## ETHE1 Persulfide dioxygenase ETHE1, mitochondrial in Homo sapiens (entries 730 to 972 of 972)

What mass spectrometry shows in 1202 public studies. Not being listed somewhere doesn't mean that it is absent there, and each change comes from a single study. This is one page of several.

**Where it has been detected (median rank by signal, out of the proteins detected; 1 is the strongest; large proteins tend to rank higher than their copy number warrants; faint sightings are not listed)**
* osteosarcoma cells [no. 4500 of 7100 (1 study)]
* BE(2)-C cells [no. 4600 of 7400 (1 study)]
* embryoid bodies [no. 4600 of 7200 (1 study)]
* T-REx-293 cells [no. 5300 of 8900 (1 study)]
* SK-N-BE(2) cells [no. 4900 of 7600 (1 study)]
* LM2 cells [no. 5100 of 7400 (1 study)]
* RC-K8 cells [no. 5400 of 7800 (1 study)]

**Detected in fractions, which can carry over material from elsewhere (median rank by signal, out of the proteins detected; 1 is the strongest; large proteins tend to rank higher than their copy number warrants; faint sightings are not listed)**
* liver, mitochondria [no. 67 of 520 (1 study)]
* fibroblasts, mitochondria [no. 160 of 2300 (1 study)]
* IMR-90 cells, soluble fraction [no. 310 of 7100 (1 study)]
* foreskin fibroblasts, cytoplasm [no. 320 of 5900 (1 study)]
* U2OS cells, mitochondrial membranes [no. 320 of 3600 (1 study)]
* engineered vascular tissue, ECM-enriched extract (guanidine) [no. 520 of 7800 (1 study)]
* engineered vascular tissue, soluble extract [no. 630 of 8100 (1 study)]
* IMR-90 cells, insoluble fraction [no. 610 of 7300 (1 study)]
* virions (Human betaherpesvirus 5 with Homo sapiens) [no. 380 of 2800 (1 study)]
* fibroblasts, mitochondria-enriched membranes [no. 420 of 3100 (1 study)]
* U2OS cells, mitochondria [no. 390 of 2100 (1 study)]
* N/TERT keratinocytes, cell surface [no. 530 of 2800 (1 study)]
* umbilical vein endothelial cells, mitochondria [no. 550 of 2900 (1 study)]
* U2OS cells, mitochondria-enriched membranes [no. 660 of 3900 (1 study)]
* 16HBE14o- cells, microvesicles [no. 680 of 3800 (1 study)]
* SH-SY5Y cells, mitochondria [no. 610 of 3000 (1 study)]
* MDA-MB-231 cells, membranes [no. 800 of 4300 (1 study)]
* glioblastoma cells, mitochondria-associated membranes [no. 1100 of 7500 (1 study)]
* MOLM-13 cells, mitochondria [no. 600 of 2100 (1 study)]
* myeloma plasma cells, cell surface [no. 600 of 2000 (1 study)]
* K562 cells, mitochondria [no. 790 of 3100 (1 study)]
* Caco-2 cells, membranes [no. 740 of 2600 (1 study)]
* BxPC-3 cells, culture medium [no. 760 of 2600 (1 study)]
* umbilical vein endothelial cells, mitochondria (Homo sapiens with Acinetobacter baumannii) [no. 760 of 2600 (1 study)]
* PC-3 cells, membranes [no. 1100 of 4600 (1 study)]
* liver, low-speed pellet [no. 960 of 3600 (1 study)]
* HEK293F cells, cytoplasm [no. 1200 of 5700 (1 study)]
* fibroblasts, nucleus [no. 1500 of 6600 (1 study)]
* fibroblasts, nucleus (Homo sapiens with Murine respirovirus) [no. 1500 of 6600 (1 study)]
* fibroblasts, organelles [no. 1600 of 6700 (1 study)]
* fibroblasts, organelles (Homo sapiens with Murine respirovirus) [no. 1700 of 6700 (1 study)]

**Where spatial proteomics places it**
* mitochondrion [NCI-H2009 cells, Flp-In 293 cells, MRC-5 cells, HFFF2 cells, fibroblasts, U2OS cells, liver, HEK293 cells, SGBS adipocytes, THP-1 cells, iNeurons, iPSC-CMs, CFBE41o- cells, A549 cells]

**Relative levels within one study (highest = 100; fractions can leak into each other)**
* large intestine cancer cell lines 100, endometrium cancer cell lines 78, thyroid cancer cells 76, biliary tract cancer cell lines 72, down to kidney cancer cell lines 22
* SK-BR-3 cells 100, HCC1954 cells 75, HCC1937 cells 67, HCC70 cells 61, down to BT-549 cells 33
* HCC1419 cells 100, HCC1143 cells 92, CAL-51 cells 68, BT-20 cells 67, down to MDA-MB-157 cells 34
* MDA-MB-468 cells 100, HCC1937 cells 83, SUM185PE cells 73, MDA-MB-231 cells 58, down to HCC1599 cells 42
* hepatocytes 100, Kupffer cells 64, hepatic stellate cells 25, liver sinusoidal endothelial cells 15
* foreskin fibroblasts 100, embryoid bodies 16, induced pluripotent stem cells 12
* HT-29 cells 100, RKO cells 39, induced pluripotent stem cells 17
* foreskin fibroblasts 100, embryoid bodies 40, embryonic stem cells 34
* foreskin fibroblasts 100, embryoid bodies 30, embryonic stem cells 24
* Caki-2 cells 100, ECRF24 cells 14, A-498 cells 11, Caki-1 cells 7, down to ACHN cells 5
* Kasumi-1 cells 100, KG-1a cells 74, PL-21 cells 57, MOLM-13 cells 53, down to HEL92.1.7 cells 10
* RPMI-7951 cells 100, A375 cells 63, SK-MEL-1 cells 21, SH-4 cells 20, down to SK-MEL-3 cells 6
* TALL-104 cells 100, NALM-16 cells 96, PEER cells 84, TMD5 cells 84, down to TANOUE cells 26
* KYSE-270 cells 100, SU.86.86 cells 46, COR-L24 cells 32
* AsPC-1 cells 100, Hs 766T cells 32, MIA PaCa-2 cells 15, PL45 cells 13
* foreskin fibroblasts 100, 2102Ep cells 20
* Caco-2 cells membranes 100, PNT2 cells membranes 6
* MKN cells 100, NUGC cells 41, HFE cells 37
* HUVEC 100, iPSC-derived endothelial cells 85, induced pluripotent stem cells 18
* Jurkat cells 100, CAL-33 cells 79, SK-N-AS cells 46, HEK293T cells 23
* stromal vascular fraction 100, adipocytes 85, white adipose tissue 40
* RPE1 cells 100, U2OS cells 55, HCT116 cells 18, HEK293T cells 7
* PLC/PRF/5 cells 100, HepG2 cells 50, SNU-182 cells 46, SNU-387 cells 46, down to Hep3B cells 13
* A431 cells 100, NCI-H2030 cells 94, SK-MEL-2 cells 57, LPS141 cells 41, down to NCI-H1975 cells 9
* AsPC-1 cells 100, SW1990 cells 79, HPAC cells 72, Panc 10.05 cells 47, down to PANC-1 cells 8
* GIN8 cells 100, astrocytes 76, GIN31 cells 59, GIN28 cells 46
* CaOV3 cells 100, SK-OV-3 cells 86, IGROV1 cells 71, JHOC-5 cells 62, down to NIH:OVCAR-3 cells 17
* fractions of neural stem cells: cytosol 100, whole 96, nucleus 28
* MCF-12F cells mitochondria 100, MDA-MB-231 cells mitochondria 5, T47D cells mitochondria 2
* MOLM-16 cells 100, NOMO-1 cells 95, K562 cells 15
* MCF10A cells 100, MDA-MB-231 cells 9, BT-549 cells 3
* fractions of MDA-MB-231 cells: motile vesicles 100, blebbisomes 47, large extracellular vesicles 19, small extracellular vesicles 5

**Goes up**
* human A375 melanoma cells | CR-1-31-B (10 nM, 36 h) vs DMSO | 1.7× (n=4)
* human A673 Ewing sarcoma cells with doxycycline-inducible EWSR1-FLI1 shRNA | doxycycline-induced EWSR1-FLI1 knockdown vs untreated | 1.9× (n=3)
* primary B cells isolated from human peripheral blood and cultured | EBV infection (7 days) vs uninfected | 2.4× (n=3)
* primary B cells isolated from human peripheral blood and cultured | EBV infection (14 days) vs uninfected | 2.4× (n=3)
* cytoplasmic fraction of human BEAS-2B bronchial epithelial cells | urban particulate matter (125 µg/mL, 24 h) vs unexposed | 3.5× (n=3)
* fresh-frozen tumour tissue from patients with liver or bile duct cancers | perihilar cholangiocarcinoma vs intrahepatic cholangiocarcinoma on normal liver | 4.5× (n=5)
* chromatin fraction of human BLaER1 cells | 24 h after induction vs uninduced, both DMSO vehicle | 3.1× (n=3)
* human CHLA-25 Ewing sarcoma cells with doxycycline-inducible EWSR1-ERG shRNA | doxycycline-induced EWSR1-ERG knockdown vs untreated | 1.5× (n=3)
* differentiated epithelial cells of human colon organoids grown in vitro vs stem cells of human colon organoids grown in vitro | differentiated cells vs stem cells | 1.8× (n=3)
* colorectal cancer patient-derived organoid cells expanded in culture | interferon gamma (600 ng/ml, 48 h) vs DMSO vehicle control | 1.5× (n=3)
* 10-week cortical organoids differentiated from human induced pluripotent stem cells vs human induced pluripotent stem cells (UCLiOO017-A-1 line) | cortical organoids (IDMA medium) vs undifferentiated iPSCs | 5.9× (n=3)
* 10-week cortical organoids differentiated from human induced pluripotent stem cells vs human induced pluripotent stem cells (UCLiOO017-A-1 line) | cortical organoids (BrainPhys medium) vs undifferentiated iPSCs | 37× (n=3)
* cultured human cells | STM METTL3 inhibitor vs DMSO | 1.3× (n=4)
* normal human dermal fibroblasts cultured in vitro | conversion into adipocyte-like cells vs non-converted fibroblasts | 2× (n=6)
* human neocortex-derived neuroepithelial stem cell cultures | 30 days of differentiation vs undifferentiated stem cells | 2.2× (n=3)
* human neocortex-derived neuroepithelial stem cell cultures | 60 days of differentiation vs undifferentiated stem cells | 2.5× (n=3)
* human neocortex-derived neuroepithelial stem cell cultures | 120 days of differentiation vs undifferentiated stem cells | 2.3× (n=2)
* esophageal biopsies from humans | Barrett's esophagus vs normal esophagus | 2.8× (n=5)
* microdissected parenchymal regions of pancreas from pancreatic ductal adenocarcinoma patients | neoplastic parenchyma vs histologically healthy acinar parenchyma | 2.5× (n=9)
* human GSC456 glioblastoma stem cells | YRDC knockdown vs control knockdown, both in high threonine medium | 1.7× (n=4)
* human HaCaT keratinocyte cell line | conditioned medium from UVA-irradiated NHEK vs from non-irradiated NHEK | 1.7× (n=7)
* human HCCLM3 hepatocellular carcinoma cells | TGFB1 (10 ng/mL, 48 h) vs untreated | 1.5× (n=3)
* human HEK293 cells | ATP5F1B knockout vs wild type | 2.6× (n=3)
* human HEK293T cells | chronic heat stress 39 °C for 4 days vs 37 °C, Hsp90α knockout | 1.5× (n=3)
* human HEK293T cells | chronic heat stress 39 °C for 4 days vs 37 °C, Hsp90β knockout | 1.6× (n=3)
* human HMC3 microglial cells | narciclasine (24 h) vs DMSO | 1.6× (n=3)
* human HMC3 microglial cells | Torin2 (24 h) vs DMSO | 1.7× (n=3)
* human HT29 colorectal cancer cells | PHD2 and GSTP1 double knockout vs control | 1.8× (n=3)
* NP-40-soluble fraction of human IMR90 lung fibroblasts | replicative senescent vs proliferative, both ATP-supplemented | 1.6× (n=4)
* proliferative early-passage human IMR90 lung fibroblasts | Inflachromene (5 days) vs untreated | 1.7× (n=3)
* induced hepatocytes differentiated from human iPSCs in culture vs human induced pluripotent stem cells | induced hepatocytes vs iPSCs, both control | 2.6× (n=5)
* human hiPSC-derived Ngn2-induced neurons vs human hiPSCs | Ngn2-induced neurons (18 days) vs hiPSCs | 2.6× (n=2)
* H9 human embryonic stem cells differentiating into induced neurons by NGN2 induction | day 4 vs day 0 of neuronal differentiation | 1.8× (n=2)
* H9 human embryonic stem cells differentiating into induced neurons by NGN2 induction | day 6 vs day 0 of neuronal differentiation | 2× (n=2)
* H9 human embryonic stem cells differentiating into induced neurons by NGN2 induction | day 8 vs day 0 of neuronal differentiation | 2.3× (n=2)
* H9 human embryonic stem cells differentiating into induced neurons by NGN2 induction | day 10 vs day 0 of neuronal differentiation | 2.2× (n=2)
* H9 human embryonic stem cells differentiating into induced neurons by NGN2 induction | day 12 vs day 0 of neuronal differentiation | 2.1× (n=2)
* human iPSC-derived NGN2-induced glial-free excitatory neurons (igNeurons) differentiated from iPSCs | 9 days of differentiation vs undifferentiated iPSCs | 1.8× (n=3)
* human iPSC-derived NGN2-induced glial-free excitatory neurons (igNeurons) differentiated from iPSCs | day 40 neurons vs undifferentiated iPSCs | 1.8× (n=3)
* human iPSC-derived cells carrying doxycycline-inducible NGN2, cultured feeder-free | day 7 of neuronal induction vs undifferentiated iPSCs | 1.5× (n=3)
* human iPSC-derived cells carrying doxycycline-inducible NGN2, cultured feeder-free | day 14 of neuronal induction vs undifferentiated iPSCs | 1.9× (n=3)
* infrarenal abdominal aorta tissue from human adults | aneurysm tissue without thrombus vs control aorta | 1.9× (n=5)
* laser-microdissected inner epidermis (excluding stratum corneum) of human skin biopsies | lesional vs non-lesional skin of psoriasis patients | 2.7× (n=8)
* laser-microdissected inner epidermis (excluding stratum corneum) of human skin biopsies | lesional psoriasis skin vs healthy control skin | 3.1× (n=8)
* human iPSC-derived cardiomyocytes | day 60 vs day 5 of maturation, wild type | 12× (n=3)
* human iPSC-derived cardiomyocytes | day 60 vs day 5 of maturation, cTnC D65A mutant | 7.5× (n=3)
* human iPSC-derived endothelial cells vs human induced pluripotent stem cells | iPSC-derived endothelial cells (day 21) vs undifferentiated iPSCs | 5× (n=3)
* human induced pluripotent stem cells differentiated into keratinocytes in culture | day 17 of differentiation vs day 0 | 24× (n=5)
* human KOLF2.1J iPSCs differentiated into neurons in culture | day 3 of neuronal differentiation vs undifferentiated iPSCs | 1.8× (n=5)
* human KOLF2.1J iPSCs differentiated into neurons in culture | day 7 of neuronal differentiation vs undifferentiated iPSCs | 2.4× (n=5)
* human KOLF2.1J iPSCs differentiated into neurons in culture | day 10 of neuronal differentiation vs undifferentiated iPSCs | 3× (n=5)
* human KOLF2.1J iPSCs differentiated into neurons in culture | day 14 of neuronal differentiation vs undifferentiated iPSCs | 3.1× (n=5); this study has 2 more such comparisons
* human NGN3-inducible iPSC-derived neurons (NGN3m line) differentiated in culture | day 5 vs day 3 of doxycycline-induced NGN3 differentiation | 1.7× (n=3)
* human Ff-I01 iPSCs differentiated into hepatocyte-like cells in 2D culture | day 13 of differentiation vs day 0 iPSCs | 2× (n=3)
* human Ff-I01 iPSCs differentiated into hepatocyte-like cells in 2D culture | day 17 of differentiation vs day 0 iPSCs | 4.1× (n=2)
* human Ff-I01 iPSCs differentiated into hepatocyte-like cells in 2D culture | day 21 of differentiation vs day 0 iPSCs | 2.7× (n=3)
* human jejunal enteroids derived from adult stem cells | basal-out suspension culture vs Matrigel culture, both in differentiation medium for 6 days | 2.5× (n=4)
* human jejunal enteroids derived from adult stem cells | apical-out suspension culture vs Matrigel culture, both in differentiation medium for 6 days | 2.1× (n=4)
* human K029A melanoma cells | chronic BRAF-inhibitor resistant vs parental, both DMSO-treated | 1.5× (n=3)
* NP-40-soluble proteins of human K562 cells | heat shock (0 h recovery) vs mock shock | 1.3× (n=3)
* human K562 chronic myeloid leukemia cells and their imatinib-resistant derivative ImR | imatinib-resistant ImR vs parental K562, both drug-free | 1.3× (n=4)
* human LNCaP cells | compound T (48 h) vs DMSO | 1.6× (n=3)
* human LUHMES cells differentiated towards neurons in culture | day 15 of differentiation vs day 0, wild type | 1.7× (n=3)
* human MD55A3 melanoma cells | IFNγ (250 U/ml, 48 h) vs untreated | 2.3× (n=2)
* human MDA-MB-231 breast cancer cells | palbociclib (7 days) vs DMSO, in serum-containing medium | 1.7× (n=2)
* human MDA-MB-231 breast cancer cells | palbociclib (7 days) vs DMSO, serum-free medium for the last 24 h | 1.6× (n=3)
* human MDA-MB-231 triple-negative breast cancer cells | radioresistant vs parental (radiosensitive) | 2.3× (n=3)
* human MM.1S multiple myeloma cells | E14 (1 µM, 18 h) vs DMSO | 1.7× (n=4)
* hSYN1::dTomato-positive cells FACS-sorted from telencephalic organoids grown from human H9 dual reporter stem cells | day 120 vs day 40 in hSYN1::dTomato+ neurons | 1.4× (n=3)
* human OMM2.5 uveal melanoma cells expressing Cas9 with a doxycycline-inducible CDS2 sgRNA | doxycycline-induced CDS2 knockout vs DMSO vehicle | 1.7× (n=3)
* formalin-fixed paraffin-embedded pancreas tissue from people | pancreatic ductal adenocarcinoma vs normal | 2.6× (n=9)
* human pancreatic ductal adenocarcinoma cells | sotorasib (5 days) vs DMSO | 1.6× (n=3)
* pancreatic cells differentiated in vitro from human embryonic stem cell line HUES8 | day 59 duct-like organoids vs day 13 pancreatic progenitors | 3.5× (n=3)
* human PaTu-8988T pancreatic cancer cells | 5 uM brequinar (24 h) vs DMSO | 1.3× (n=3)
* laser-microdissected cells from formalin-fixed prostate tissue of a patient with signet ring cell carcinoma | signet ring carcinoma cells vs non-cancerous epithelial cells | 2× (n=3)
* human ReNcell neural stem cells differentiated into neurons | day 8 vs day 0 of neuronal induction, 3D culture | 1.3× (n=2)
* human ReNcell neural stem cells differentiated into neurons | day 18 vs day 0 of neuronal induction, 3D culture | 1.4× (n=2)
* human RPE1 cells arrested in G1 with palbociclib | enlarged cells vs contact-inhibited cells, both in palbociclib for 6 days | 1.4× (n=3)
* in vitro differentiated human SGBS adipocytes | 10 µM TBBPA vs DMSO (8 days) | 1.5× (n=4)
* human SH-SY5Y neuroblastoma cells | differentiated vs undifferentiated, wild type | 1.7× (n=3)
* human SH-SY5Y neuroblastoma cells | FT671 vs DMSO, undifferentiated | 1.6× (n=3)
* human SH-SY5Y neuroblastoma cells | retinoic acid in 10% FBS for 6 days vs undifferentiated | 2.2× (n=3)
* human SH-SY5Y neuroblastoma cells | retinoic acid then retinoic acid plus TPA in 10% FBS for 6 days vs undifferentiated | 2.1× (n=3)
* human SH-SY5Y neuroblastoma cells | retinoic acid in 3% FBS for 6 days vs undifferentiated | 1.8× (n=3)
* human SH-SY5Y neuroblastoma cells | retinoic acid then retinoic acid plus TPA in 3% FBS for 6 days vs undifferentiated | 1.9× (n=3)
* human SH-SY5Y neuroblastoma cells | differentiation for 10 days vs undifferentiated, wild type | 1.7× (n=3)
* full-thickness skin biopsies from leg wounds of healthy older adults | 7 days after wounding vs 1 day after wounding | 1.4× (n=14)
* post-mortem middle temporal lobe grey matter from human donors | early-onset Alzheimer's disease vs age-matched cognitively unimpaired younger controls | 2.2× (n=11)
* PMA-differentiated human THP-1 macrophages vs human THP-1 cells | PMA-differentiated M0 macrophages vs undifferentiated THP-1 monocytes | 3.5× (n=3)
* human thymus tissue | type B3 thymoma vs type A thymoma | 3× (n=5)
* human U1 promonocytic cells latently infected with HIV-1 | prostratin vs untreated | 1.4× (n=3)
* chromatin fraction of human U2OS cells | H2O2 (60 min) vs untreated | 2.8× (n=4)
* human U937 promonocytic cells | DON plus prostratin vs untreated | 1.4× (n=3)
* tissue-engineered human veins | reconditioning with whole blood vs decellularized | 1.5× (n=15)

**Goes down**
* human 22Rv1 prostate cancer cells vs human RWPE-1 benign prostate epithelial cells | 22Rv1 prostate cancer cells vs benign RWPE-1 cells, both in MEM | 3.4× (n=3)
* human A1847 ovarian cancer cells | thalidomide-degrader-resistant vs parental | 1.6× (n=4)
* human acute myeloid leukaemia cells | TGS1 knockdown vs control shRNA | 1.5× (n=3)
* extracellular vesicles isolated from human amniotic fluid | term vs second trimester gestation | 2.8× (n=6)
* ascending colon biopsies from pediatric patients | Crohn's disease affected area vs control | 2.1× (n=32)
* ascending colon biopsies from pediatric patients | ulcerative colitis affected area vs control | 1.9× (n=30)
* ascending colon biopsies from pediatric patients | Crohn's disease affected area vs non-affected area | 1.6× (n=32)
* chromatin fraction of human BLaER1 cells | ML-792 (SUMOi) vs DMSO, 24 h after induction | 1.7× (n=3)
* sorted CD14++CD16- classical blood monocytes of adults | ARDS vs healthy control | 1.7× (n=4)
* human BT-549 breast cancer cells vs human MCF-10A breast epithelial cells | BT-549 triple-negative breast cancer cells vs non-tumorigenic MCF-10A cells | 36× (n=9)
* extracellular vesicles isolated from the interstitium of human colon tissue | colon tumour vs non-tumour mucosa | 3.2× (n=10)
* colon mucosa from surgical resections of humans | inflamed Crohn's disease vs non-IBD control | 3.1× (n=8)
* colorectal carcinoma tissue vs colorectal adenoma tissue | colorectal cancer vs adenoma | 1.6× (n=30)
* conditioned medium of human DiFi colorectal cancer cells | 3D bioreactor vs 2D plate culture, exomeres | 7.5× (n=3)
* conditioned medium of human DiFi colorectal cancer cells | 3D bioreactor vs 2D plate culture, supermeres | quantified only in Supermere 2D (n=3)
* human H1688 small cell lung cancer cells stably expressing ZsGreen | ADAM12S overexpression vs ZsGreen control | 1.6× (n=3)
* human HCT116 colorectal cancer cells | BRG1 knockout after 8 months vs early time point | 1.5× (n=2)
* human Flp-In T-REx HEK293 cells inducibly expressing V5-FLAG-tagged GCase or empty vector | E326K GCase overexpression vs empty vector | 1.3× (n=2)
* hepatic progenitor cells (day 9 of differentiation) derived from human embryonic stem cells | HNF4A DNA-binding domain deletion vs wild type, at day 9 | 2.7× (n=4)
* hepatic progenitor cells (day 9 of differentiation) derived from human embryonic stem cells | HNF4A SUMO consensus motif mutant (K365R, D367A) vs wild type, at day 9 | 2.2× (n=4)
* immature hepatocytes (day 16 of differentiation) derived from human embryonic stem cells | HNF4A DNA-binding domain deletion vs wild type, at day 16 | 4.4× (n=4)
* proliferative early-passage human IMR90 lung fibroblasts | hydrogen peroxide (2 h, lysed 24 h later) vs untreated | 1.5× (n=3)
* human induced pluripotent stem cells 201B7 vs human dermal fibroblasts HDF1388 in culture | iPSC 201B7 vs parental dermal fibroblasts | 8.1× (n=3)
* human induced pluripotent stem cells differentiated into keratinocytes in culture | passage 0 vs day 17 of differentiation | 2.1× (n=5)
* human JMSU1 bladder cancer cells | erdafitinib-resistant vs parental | 1.5× (n=3)
* kidney organoids differentiated from human induced pluripotent stem cells | day 34 vs day 22 of differentiation | 1.6× (n=3)
* liver tissue from patients with hepatocellular carcinoma | hepatocellular carcinoma tumor vs adjacent non-tumor tissue | 1.8× (n=124)
* RIPA-insoluble protein fraction of human liver tissue | severe alcohol-related hepatitis vs healthy liver | 1.9× (n=11)
* human LM3 hepatocellular carcinoma cells | MALAT1 knockdown vs negative control | 1.8× (n=3)
* human MCF7 breast cancer cells | tamoxifen-resistant (TAMR) vs parental, both serum-starved and unstimulated | 3.2× (n=3)
* human MCF7 breast cancer cells | tamoxifen-resistant (TAMR) cells with 4-hydroxytamoxifen vs parental cells in normal medium | 3× (n=3)
* human MDA-MB-231 triple-negative breast cancer cells | TR-57 (150 nM, 48 h) vs DMSO vehicle | 1.5× (n=11)
* human MDA-MB-231 breast cancer cells vs human MCF-10A breast epithelial cells | MDA-MB-231 triple-negative breast cancer cells vs non-tumorigenic MCF-10A cells | 10× (n=9)
* monocyte-derived myeloid cells from healthy human blood donors | CAF-induced MDSC vs immature dendritic cells | 1.7× (n=3)
* human OE33 oesophageal adenocarcinoma cells | radioresistant OE33R vs parental radiosensitive OE33P | 1.7× (n=4)
* human pancreatic ductal adenocarcinoma cells | sotorasib plus JWJ-01-306 vs sotorasib alone (5 days) | 1.5× (n=3)
* human PSN1 pancreatic cancer cells | JNJ-64619178 plus indisulam (96 h) vs DMSO | 1.5× (n=8)
* formalin-fixed paraffin-embedded soft tissue sarcoma tumours from patients | synovial sarcoma vs undifferentiated pleomorphic sarcoma | 1.5× (n=8)
* human SW620 colorectal adenocarcinoma cells vs human SW480 colorectal adenocarcinoma cells | SW620 vs SW480 cells | 1.3× (n=3)
* culture supernatant of human THP-1 cells | TNF plus cycloheximide (24 h) vs before treatment | 1.7× (n=4)

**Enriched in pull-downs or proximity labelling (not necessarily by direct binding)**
* neutravidin pull-downs of clicked probe-labeled proteins from human epithelial cancer cells | x-alk-IAA probe with UV vs without UV | quantified only in x-alk-IAA UV (n=4)
* streptavidin pull-downs of biotin-labelled proteins from human HEK293 cells expressing mitochondrial matrix-targeted APEX2 | MTS-APEX2 labelling pull-down vs negative control | quantified only in MTS-APEX2 (n=3)
* antibody-guided proximity-labeling pull-downs from human HEK293T cells | anti-SSBP1 antibody vs control IgG | quantified only in SSBP1 antibody (n=3)

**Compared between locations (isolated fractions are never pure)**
* Homo sapiens | embryonal carcinoma cells vs foreskin fibroblasts | 4.7× lower (n=3)
* archival FFPE triple-negative breast cancer tissue, laser-microdissected cellular neighborhoods | immune-enriched vs tumor-enriched cellular neighborhood | 3× higher (n=4)
* Homo sapiens CD4+ T cells | membrane/organelle fraction vs cytosol, resting cells | 3.9× higher (n=3)
* cortical brain tissue of healthy adult humans | isolated cerebral vessels vs bulk cortical tissue | 2.2× higher (n=4)
* Homo sapiens | cultured fibroblasts vs cultured keratinocytes | 3.4× lower (n=5)
* conditioned medium of human DiFi colorectal cancer cells | exomeres vs extracellular vesicle pellet, 3D culture | 8.3× lower (n=3)
* conditioned medium of human DiFi colorectal cancer cells | supermeres vs extracellular vesicle pellet, 3D culture | quantified only in EV pellet 3D (n=3)
* Homo sapiens | embryonic stem cells vs foreskin fibroblasts | quantified only in Fibroblasts (n=3)
* Homo sapiens | fibroblasts vs iPSCs | 8.2× higher (n=3)
* Homo sapiens | foreskin fibroblasts vs H9 embryonic stem cells | 2.9× higher (n=3)
* Homo sapiens | foreskin fibroblasts vs HS980 embryonic stem cells | 4.2× higher (n=3)
* Homo sapiens foreskin fibroblasts | nuclear vs cytoplasmic fraction, mock-infected | 12× lower (n=3)
* Homo sapiens | immortalized HCMEC/D3 cells vs primary HBMVEC | 1.5× lower (n=3)
* Homo sapiens HEK293F cells | nuclear fraction vs cytoplasmic fraction | 8.7× lower (n=4)
* Homo sapiens | hepatic stellate cells vs hepatocytes | 3.2× lower (n=3)
* Homo sapiens | HepG2 cells vs PH5CH hepatocytes | 3× higher (n=3)
* Homo sapiens | HT-29 cells vs iPSCs | 5.8× higher (n=3)
* Homo sapiens | HUVECs vs iPSCs | 5.6× higher (n=3)
* Homo sapiens | hiPS cells vs HEK293 cells, both carrying inducible KRAB-dCas9 | 4.5× higher (n=3)
* Homo sapiens | KURAMOCHI vs NIHOVCAR3 cells | 3.3× higher (n=6)
* Homo sapiens | KURAMOCHI vs CAOV3 cells | 1.8× lower (n=6)
* Homo sapiens | liver sinusoidal endothelial cells vs hepatocytes | 6.7× lower (n=3)
* extracellular vesicles from human MDA-MB-231 breast cancer cells | MoVes vs small EVs | 22× higher (n=3)
* Homo sapiens | monocytes vs CD8+ T cells | 2.6× higher (n=4)
* human neural stem cells | nucleus vs whole cell input | 3.4× lower (n=4)
* human neural stem cells | nucleus vs cytosol | 3.6× lower (n=4)
* Homo sapiens | hSYN1::dTomato+ neurons vs SOX2::EGFP+ progenitors at day 90 | 1.4× higher (n=3)
* Homo sapiens | hSYN1::dTomato+ neurons vs SOX2::EGFP+ progenitors at day 120 | 1.5× higher (n=3)
* Homo sapiens | ductal organoids vs exocrine tissue | 2.9× higher (n=2)
* Homo sapiens | stroma vs tumor epithelium | 2.6× lower (n=15)
* Homo sapiens | RKO cells vs iPSCs | 2.2× higher (n=3)
* Homo sapiens | SCC-25 cells vs HSC-6 cells | 2.1× higher (n=3)
* Homo sapiens | subacromial bursa vs supraspinatus tendon | 1.9× higher (n=7)
* Homo sapiens | whole adipose tissue vs stromal vascular fraction | 2.4× lower (n=7)